Title: Rattus norvegicus Protein FAM210A (Fam210a)

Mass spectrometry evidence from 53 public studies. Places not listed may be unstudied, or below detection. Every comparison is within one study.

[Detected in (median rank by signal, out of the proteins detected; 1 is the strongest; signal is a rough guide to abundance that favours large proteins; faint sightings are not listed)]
- heart left ventricle; #460 of 3300 (4 studies, 320 to 890)
- kidney tubules; #690 of 5900 (1 study)
- right ventricle; #610 of 3200 (2 studies, 400 to 810)
- glomerulus; #870 of 6200 (1 study)
- heart; #740 of 4000 (11 studies, middle half 480 to 900)
- left ventricle; #860 of 5400 (1 study)
- kidney; #1000 of 7300 (3 studies, 980 to 1800)
- muscle; #520 of 1400 (1 study)
- atrial cardiomyocytes; #1000 of 4400 (1 study)
- right atrium; #1300 of 5700 (1 study)
- left atrium; #1400 of 5600 (1 study)
- heart ventricle; #840 of 2100 (1 study)
- spinal cord; #1600 of 5500 (4 studies, 1000 to 2800)
- brain; #1300 of 3500 (3 studies, 1000 to 1800)
- cerebral cortex; #1500 of 3900 (1 study)
- hippocampus; #2100 of 4800 (5 studies, 1200 to 3900)
- primary hepatocytes; #1400 of 2200 (1 study)
- cardiomyocytes; #2200 of 4700 (2 studies, 1600 to 2800)
- cultured neuronal cells; #2600 of 6300 (1 study)
- primitive heart tube; #2900 of 7100 (1 study)
- bone marrow mesenchymal stromal cells; #3000 of 7300 (1 study)
- liver; #2200 of 3600 (6 studies, 1100 to 2500)
- lateral septum; #2300 of 3800 (1 study)
- neocortex; #2200 of 3300 (1 study)
- trigeminal ganglion; #2700 of 4800 (1 study)
- frontal cortex; #3500 of 6700 (1 study)
- heart primordium; #3900 of 7200 (1 study)
- INS-1E cells; #4600 of 10000 (1 study)
- medial amygdala; #3100 of 4500 (1 study)
- neurointermediate lobe of pituitary; #4800 of 7000 (1 study)

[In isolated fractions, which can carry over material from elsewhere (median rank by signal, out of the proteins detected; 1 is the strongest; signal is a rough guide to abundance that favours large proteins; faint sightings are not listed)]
- right ventricle, mitochondria; #550 of 2500 (1 study)
- L6 myoblasts, membranes; #1500 of 6200 (1 study)

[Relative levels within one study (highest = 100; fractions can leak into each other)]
- left ventricle 100, right ventricle 99, right atrium 44, left atrium 42
- fractions of INS-1E cells: membranes 100, whole 73, nucleus 25

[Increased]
- 3 days of differentiation vs undifferentiated myoblasts, in membrane-enriched fraction of rat L6 myoblast cell line differentiated into myotubes: 1.4× (n=3)
- 7-day myotubes vs undifferentiated myoblasts, in membrane-enriched fraction of rat L6 myoblast cell line differentiated into myotubes: 2.1× (n=3)
- morphine (10 mg/kg daily, 10 days) vs saline control, in liver microsomal fraction of adult male Wistar rats: 1.8× (n=3)

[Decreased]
- Tbx18 transduction vs GFP transduction, in neonatal rat ventricular myocytes in culture: 1.4× (n=5)

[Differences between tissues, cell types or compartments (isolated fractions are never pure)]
- nucleus vs total lysate, in Rattus norvegicus INS-1E cells: 3× lower (n=3)
- left atrium vs left ventricle, in heart tissue of rats: 2.2× lower (n=3)
- skeletal muscle vs liver, both fresh frozen, in Rattus norvegicus: 2.9× higher (n=4)
- right atrium vs right ventricle, in heart tissue of rats: 2.2× lower (n=3)
- testis vs liver, both fresh frozen, in Rattus norvegicus: 3.2× lower (n=4)